# Importin alpha re-exporter, putative (PF3D7_0932800) in Plasmodium falciparum

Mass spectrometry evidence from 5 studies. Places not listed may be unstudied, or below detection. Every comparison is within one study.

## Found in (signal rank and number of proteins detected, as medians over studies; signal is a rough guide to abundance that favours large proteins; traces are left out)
• cultured cells (Plasmodium falciparum with Homo sapiens): #510 of 2600 (1 study)
• stage V gametocytes: #510 of 2300 (1 study)
• cultured cells: #780 of 3800 (2 studies, 690 to 870)
• asexual blood stage (Plasmodium falciparum with Homo sapiens): #1100 of 5900 (1 study)
• gametocytes: #1600 of 4300 (1 study)